## Rhodotorula toruloides DNA repair protein rad8 (RHTO_01250)

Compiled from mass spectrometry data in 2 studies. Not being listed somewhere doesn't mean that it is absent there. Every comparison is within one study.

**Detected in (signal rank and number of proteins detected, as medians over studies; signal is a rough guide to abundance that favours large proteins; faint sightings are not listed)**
- cultured cells	#1500 of 2800 (1 study)

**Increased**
- adapted strain with 20 mmol/L H2O2 (171 h) vs parental strain without H2O2 (168 h), both in late stationary phase [Rhodotorula toruloides cells grown on xylose in batch bioreactors]: 2.2× (n=3)

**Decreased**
- 168 h late stationary phase vs 48 h exponential phase [Rhodotorula toruloides cells grown on xylose in batch bioreactors]: 2.7× (n=3)